Homo sapiens Transportin-2 (TNPO2) (entries 1 to 214 of 644)

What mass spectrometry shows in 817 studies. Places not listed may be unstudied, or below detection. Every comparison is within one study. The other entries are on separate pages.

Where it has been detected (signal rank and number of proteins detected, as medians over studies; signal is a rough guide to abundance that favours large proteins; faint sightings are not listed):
- NCI-H660 cells — no. 490 of 9500 (1 study)
- NCI-H929 cells — no. 470 of 8500 (1 study)
- C-28/I2 cells — no. 380 of 3800 (1 study)
- D283 Med cells — no. 650 of 9600 (1 study)
- SK-MEL-2 cells — no. 690 of 6600 (1 study)
- brain organoids (Homo sapiens with Oropouche virus) — no. 640 of 5200 (1 study)
- HFFF2 cells (Homo sapiens with Human betaherpesvirus 5) — no. 730 of 6800 (1 study)
- Ewing sarcoma cells — no. 760 of 7300 (1 study)
- WaGa cells (Homo sapiens with Merkel cell polyomavirus) — no. 590 of 4200 (1 study)
- JJN-3 cells — no. 880 of 8400 (1 study)
- NB1 cells — no. 960 of 8300 (2 studies, 680 to 1200)
- Mast97 cells — no. 1000 of 8700 (1 study)
- organotypic epidermis — no. 900 of 6700 (1 study)
- COR-L24 cells — no. 1100 of 8500 (1 study)
- 1321N1 cells — no. 1200 of 11000 (1 study)
- lymphoma cell lines — no. 1100 of 9100 (1 study)
- MAST109 cells — no. 1100 of 8700 (1 study)
- blood — no. 700 of 3400 (1 study)
- white matter — no. 1000 of 6900 (1 study)
- KCNR cells — no. 1100 of 8700 (1 study)
- T24 cells — no. 1100 of 7700 (2 studies, 890 to 1300)
- Purkinje cells — no. 730 of 3400 (1 study)
- iPSC-derived cortical neurons — no. 990 of 5500 (2 studies, 960 to 1000)
- lens — no. 410 of 880 (2 studies, 370 to 450)
- Ewing sarcoma xenograft tumors (Homo sapiens with Mus musculus) — no. 1000 of 5600 (1 study)
- MCF7-TR cells — no. 780 of 3100 (1 study)
- LM2 cells — no. 1200 of 7400 (1 study)
- BT-474 cells — no. 1100 of 5800 (4 studies, 730 to 2700)
- SaOS-2 cells — no. 1300 of 7000 (1 study)
- PC-3 cells — no. 1200 of 6400 (9 studies, middle half 950 to 1500)
- articular chondrocytes — no. 1300 of 7200 (1 study)
- LNCaP cells — no. 1200 of 6100 (6 studies, 840 to 1700)
- HFFF2 cells — no. 1300 of 6700 (1 study)
- hippocampal graft (Homo sapiens with Mus musculus) — no. 1400 of 7600 (1 study)
- medulloblastoma tumor — no. 1400 of 8300 (1 study)
- imBMEP-A cells — no. 960 of 3500 (1 study)
- LPS141 cells — no. 1300 of 6600 (1 study)
- premotor cortex — no. 1000 of 3700 (1 study)
- SEM cells — no. 1600 of 8100 (1 study)
- reticulocytes — no. 600 of 1200 (1 study)
- HFFF-TERT fibroblasts (Homo sapiens with human cytomegalovirus) — no. 1400 of 5800 (1 study)
- medulloblastoma — no. 1600 of 7700 (2 studies, 1400 to 1700)
- iPSC-derived neural cells — no. 1600 of 8300 (1 study)
- BT40 cells — no. 1200 of 4600 (1 study)
- iPSC-derived neuronal cells — no. 1600 of 7600 (1 study)
- MDA-MB-231-LM2 cells — no. 1400 of 5600 (1 study)
- retina — no. 1200 of 4100 (2 studies, 990 to 1400)
- soleus muscle — no. 1400 of 5800 (1 study)
- GSC456 glioblastoma stem cells — no. 1600 of 7000 (1 study)
- MKL-1 cells (Homo sapiens with Merkel cell polyomavirus) — no. 1200 of 3900 (1 study)
- kidney organoids — no. 1200 of 3800 (2 studies, 700 to 1700)
- cortical organoids — no. 1300 of 4900 (4 studies, 850 to 1900)
- blood outgrowth endothelial cells — no. 1800 of 8300 (1 study)
- bronchial epithelial cells — no. 1400 of 5500 (1 study)
- HUVEC — no. 1800 of 8500 (3 studies, 980 to 3400)
- A673 cells — no. 1500 of 5900 (2 studies, 1300 to 1700)
- bronchoalveolar lavage fluid — no. 1300 of 4600 (1 study)
- H460 cells — no. 1600 of 6500 (1 study)
- SK-N-BE(2) cells (Homo sapiens with Human alphaherpesvirus 3) — no. 1500 of 5600 (1 study)
- fibroblasts (Homo sapiens with human cytomegalovirus) — no. 1600 of 6600 (1 study)
- bronchial epithelial cells (Homo sapiens with Severe acute respiratory syndrome-related coronavirus) — no. 1500 of 5400 (1 study)
- VCaP cells — no. 1600 of 6300 (2 studies, 1300 to 2000)
- Panc 10.05 cells — no. 1500 of 5500 (1 study)
- PeTa cells — no. 1300 of 3700 (1 study)
- skin tumor — no. 1700 of 6500 (1 study)
- sperm — no. 1300 of 4000 (5 studies, 1100 to 1600)
- iPSC-derived neurons — no. 1700 of 6900 (5 studies, 1200 to 2200)
- iPSC-derived midbrain dopaminergic neurons — no. 1700 of 6800 (2 studies, 1600 to 1800)
- Flp-In 293 cells — no. 1800 of 7700 (1 study)
- intestinal epithelial cell monolayers — no. 1600 of 5500 (1 study)
- bronchial epithelial cells (Homo sapiens with Severe acute respiratory syndrome coronavirus 2) — no. 1500 of 5400 (1 study)
- IMR-32 cells — no. 1200 of 3200 (1 study)
- PNT1A cells — no. 1500 of 5300 (1 study)
- KM12SM cells — no. 1700 of 6700 (1 study)
- pleura — no. 1600 of 5500 (1 study)
- epidermis of skin equivalent — no. 1300 of 3700 (1 study)
- liver endothelial cells — no. 2000 of 8400 (1 study)
- NCI-H1975 cells — no. 1600 of 5500 (2 studies, 1200 to 2000)
- SH-SY5Y cells — no. 1900 of 7300 (14 studies, middle half 1400 to 2000)
- cultured cancer cells — no. 2000 of 8300 (1 study)
- SW1990 cells — no. 1800 of 7000 (1 study)
- NCI-H2030 cells — no. 1600 of 5600 (2 studies, 920 to 2400)
- dentate gyrus — no. 1500 of 4900 (1 study)
- Merkel cell carcinoma xenograft tumor (Homo sapiens with Mus musculus) — no. 2300 of 11000 (1 study)
- appendix — no. 990 of 2000 (1 study)
- MCF10A cells — no. 1700 of 6000 (8 studies, middle half 1500 to 2400)
- TIG-3 cells — no. 1800 of 6700 (1 study)
- patient-derived tumoroids — no. 1800 of 6600 (1 study)
- pancreatic stellate cells — no. 1500 of 4200 (1 study)
- adrenal gland — no. 1700 of 5600 (2 studies, 1400 to 2000)
- placenta barrier model — no. 1900 of 7000 (1 study)
- cardiac endothelial cells — no. 2100 of 8400 (1 study)
- MelJuSo cells — no. 1600 of 5000 (2 studies, 1300 to 1900)
- HAP1 cells — no. 1900 of 7000 (12 studies, middle half 1500 to 2600)
- epidermis — no. 1100 of 2400 (2 studies, 930 to 1300)
- BJ fibroblasts — no. 1100 of 2500 (1 study)
- MOLM-13 cells — no. 1600 of 4800 (4 studies, 740 to 2500)
- lung endothelial cells — no. 2100 of 8500 (1 study)
- kidney endothelial cells — no. 2100 of 8500 (1 study)
- A2780 cells — no. 2000 of 7600 (2 studies, 1900 to 2100)
- glioblastoma cells — no. 1900 of 6800 (4 studies, 1300 to 3200)
- brain endothelial cells — no. 2100 of 8500 (1 study)
- midbrain organoids — no. 1500 of 4400 (2 studies, 800 to 2200)
- bone marrow reticulocytes — no. 960 of 1700 (1 study)
- glioma stem cells — no. 1900 of 7000 (3 studies, 1500 to 2700)
- synovial membrane — no. 1900 of 7000 (1 study)
- ovarian tumor — no. 2000 of 7300 (3 studies, 1700 to 2900)
- OVCAR-8 cells — no. 1900 of 6300 (2 studies, 1800 to 1900)
- gastric tumor tissue immune cells — no. 940 of 1600 (1 study)
- SET-2 cells — no. 1800 of 5900 (1 study)
- HFFF-TERT fibroblasts (Homo sapiens with Human betaherpesvirus 5) — no. 2000 of 7000 (2 studies, 1800 to 2100)
- head and neck squamous cell carcinoma tumor — no. 2300 of 9200 (1 study)
- iPSC-derived astrocytes — no. 1800 of 6100 (2 studies, 1400 to 2200)
- cancer-associated fibroblasts — no. 1900 of 6700 (2 studies, 1800 to 2100)
- OECM-1 cells — no. 1900 of 6700 (1 study)
- occipital cortex — no. 1500 of 3800 (1 study)
- gastric tumor tissue — no. 920 of 1500 (1 study)
- MCF-7 cells — no. 1600 of 4600 (26 studies, middle half 1100 to 2000)
- lentoid bodies — no. 2200 of 8700 (1 study)
- DKFZ-BT40 cells — no. 1800 of 5600 (1 study)
- N/TERT keratinocytes — no. 1700 of 4700 (1 study)
- pancreatic β-like cell spheroids — no. 1200 of 2400 (1 study)
- NCI-H292 cells — no. 1900 of 6000 (1 study)
- SK-MEL-147 cells — no. 2200 of 8000 (1 study)
- pluripotent stem cell-derived neurons — no. 1600 of 4100 (1 study)
- SeAx cells — no. 1400 of 3500 (1 study)
- enteroids — no. 2000 of 6300 (1 study)
- cancer cell lines — no. 2000 of 6600 (1 study)
- RCC4 cells — no. 2000 of 6300 (1 study)
- lymphoblastoid cells — no. 1500 of 3600 (2 studies, 1200 to 1700)
- HT-29 cells — no. 2400 of 9400 (2 studies, 1000 to 3800)
- LGG275 astrocytoma cells — no. 1800 of 5300 (1 study)
- RPE1 cells — no. 1700 of 4600 (3 studies, 1500 to 3000)
- temporal lobe — no. 1500 of 3800 (1 study)
- JeKo-1 cells — no. 1900 of 5500 (1 study)
- Flp-In T-REx 293 cells — no. 2300 of 8300 (1 study)
- KM12C cells — no. 2100 of 6800 (1 study)
- retinal pigment epithelium — no. 2100 of 7100 (1 study)
- synovial fibroblasts — no. 2000 of 6000 (1 study)
- cerebellum — no. 1600 of 3800 (3 studies, 1200 to 2600)
- MV4-11 cells — no. 2000 of 6300 (4 studies, 950 to 2300)
- differentiated neural progenitor cells — no. 2000 of 5900 (1 study)
- MM.1S cells — no. 2000 of 6400 (6 studies, 1400 to 3400)
- K029A cells — no. 2000 of 6300 (1 study)
- NALM-6 cells — no. 2300 of 8100 (1 study)
- iPSC-derived cardiac cells — no. 2100 of 6800 (1 study)
- MNT-1 cells — no. 2000 of 5800 (2 studies, 1200 to 2700)
- iPS cells — no. 1700 of 4300 (3 studies, 1200 to 1700)
- olfactory bulb — no. 1400 of 3000 (2 studies, 1000 to 1800)
- temporal cortex — no. 1800 of 4800 (2 studies, 1200 to 2400)
- A375 cells — no. 2000 of 6000 (12 studies, middle half 1700 to 2400)
- HEK293 cells — no. 2100 of 6700 (34 studies, middle half 1600 to 2800)
- EBC-1 cells — no. 2200 of 7100 (1 study)
- aortic endothelial cells — no. 2100 of 6100 (2 studies, 1700 to 2400)
- BxPC-3 cells — no. 1500 of 3400 (2 studies)
- MO3.13 cells — no. 1200 of 2000 (1 study)
- paraganglioma — no. 1600 of 3500 (1 study)
- 22Rv1 cells — no. 1900 of 5200 (5 studies, 1200 to 3100)
- Jurkat cells — no. 2100 of 6400 (14 studies, middle half 1700 to 2600)
- neuroblastoma cells — no. 1100 of 1600 (1 study)
- brain — no. 1900 of 4900 (4 studies, 1400 to 3900)
- parietal cortex — no. 1600 of 3700 (1 study)
- induced neurons — no. 2200 of 6700 (4 studies, 1300 to 4100)
- MDA-MB-468 cells — no. 2000 of 5600 (5 studies, 1700 to 3700)
- foreskin fibroblasts — no. 1900 of 4900 (2 studies, 350 to 3500)
- LS1034 cells — no. 2400 of 7900 (1 study)
- SK-BR-3 cells — no. 1800 of 4400 (2 studies, 1700 to 2000)
- A1847 cells — no. 1800 of 4400 (1 study)
- EOL-1 cells — no. 2100 of 5900 (1 study)
- mobilized peripheral blood CD34+ cells — no. 2500 of 8300 (1 study)
- stem cell-derived cardiomyocyte aggregates — no. 1700 of 4000 (1 study)
- cultured breast cell line — no. 2300 of 6900 (1 study)
- LNCaP AI cells — no. 2300 of 6700 (1 study)
- OPM-2 cells — no. 2500 of 8100 (1 study)
- leukemic stem/progenitor cells — no. 2500 of 7800 (1 study)
- prostate cancer organoids — no. 2400 of 7100 (1 study)
- OCI-AML3 cells — no. 2000 of 5100 (2 studies, 1600 to 2400)
- dental pulp stem cells — no. 1800 of 4400 (1 study)
- LP-1 cells — no. 2500 of 8100 (1 study)
- placenta — no. 1400 of 2500 (1 study)
- endothelial colony forming cells — no. 2600 of 8300 (1 study)
- entorhinal cortex — no. 2000 of 4800 (1 study)
- CA1 region of hippocampus — no. 2100 of 5300 (1 study)
- SNU-C5 cells (Homo sapiens with Escherichia coli) — no. 2700 of 9100 (1 study)
- Ishikawa cells — no. 2400 of 6800 (1 study)
- low-grade serous ovarian cancer cells — no. 1700 of 3400 (1 study)
- A549 cells (Homo sapiens with Simian adenovirus Y25 with Severe acute respiratory syndrome coronavirus 2) — no. 2300 of 6400 (1 study)
- substantia nigra — no. 2000 of 5000 (2 studies, 1400 to 2700)
- H4 cells — no. 2000 of 5100 (1 study)
- PSN1 cells — no. 2700 of 8900 (1 study)
- colorectal tumor — no. 2600 of 8000 (2 studies, 1100 to 4100)
- bone marrow mesenchymal stromal cells — no. 2200 of 5800 (1 study)
- endometrium — no. 1800 of 4000 (1 study)
- blood platelets — no. 1800 of 3700 (2 studies, 1400 to 2100)
- RC-K8 cells — no. 2600 of 7800 (1 study)
- fibroblasts (Homo sapiens with Human betaherpesvirus 5) — no. 2400 of 6900 (1 study)
- differentiated neurons — no. 1700 of 3200 (1 study)
- naive T cells — no. 2100 of 5400 (1 study)
- OVCAR-3 cells — no. 2700 of 8700 (2 studies, 1000 to 4400)
- MDA-MB-231 cells — no. 2000 of 4900 (21 studies, middle half 1800 to 2500)
- SGBS preadipocytes — no. 1500 of 2600 (1 study)
- KG-1a cells — no. 2300 of 6000 (1 study)
- T-ALL cells — no. 2500 of 7500 (1 study)
- cerebral organoids — no. 2200 of 5400 (7 studies, 1300 to 3800)
- gingival fibroblasts (Homo sapiens with Human alphaherpesvirus 1) — no. 2100 of 5200 (1 study)
- HepAD38 cells — no. 2000 of 4400 (1 study)
- ME-1 cells — no. 2200 of 5800 (1 study)
- NCI-H1650 cells — no. 1700 of 3300 (1 study)
- MCF7 and T47D cells — no. 2600 of 7400 (1 study)
- perirhinal cortex — no. 2100 of 4900 (1 study)
- iPSC-derived astrocytes (Homo sapiens with JC polyomavirus) — no. 2600 of 7600 (1 study)
- DKFZ-BT66 cells — no. 2300 of 5700 (1 study)
- memory T cells — no. 2200 of 5500 (1 study)
- AsPC-1 cells — no. 2500 of 6700 (1 study)